## PFDN4 (Prefoldin subunit 4) in Macaca mulatta

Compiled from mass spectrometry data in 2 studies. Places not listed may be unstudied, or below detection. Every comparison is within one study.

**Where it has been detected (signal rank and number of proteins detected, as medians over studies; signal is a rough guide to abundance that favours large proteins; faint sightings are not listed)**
hypothalamus	#1900 of 6100 (1 study)
superior temporal gyrus	#2100 of 6000 (1 study)
frontal pole	#2500 of 6000 (1 study)
supramarginal gyrus	#2600 of 6200 (1 study)
pituitary gland	#2800 of 7200 (1 study)
adrenal gland	#2900 of 7100 (1 study)
uterus	#2700 of 4800 (1 study)
fallopian tube	#3100 of 6400 (1 study)
spleen	#3200 of 6400 (1 study)
carotid artery	#2900 of 4500 (1 study)
thymus	#3800 of 6800 (1 study)
duodenum	#3500 of 5900 (1 study)
stomach	#3900 of 6600 (1 study)
thyroid gland	#3500 of 5000 (1 study)
pancreas	#3600 of 5300 (1 study)

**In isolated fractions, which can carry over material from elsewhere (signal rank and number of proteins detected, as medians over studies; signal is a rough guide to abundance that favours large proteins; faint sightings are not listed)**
prefrontal cortex, heat-stable fraction	#280 of 1200 (1 study)